# NCU07859 sphingolipid C(9)-methyltransferase, Neurospora crassa

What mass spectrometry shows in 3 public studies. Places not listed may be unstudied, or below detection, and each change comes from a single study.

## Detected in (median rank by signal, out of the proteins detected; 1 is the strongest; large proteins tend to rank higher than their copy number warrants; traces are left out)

cultured cells — no. 380 of 3200 (2 studies, 290 to 470)
mycelium — no. 540 of 3600 (1 study)
conidia — no. 780 of 3600 (1 study)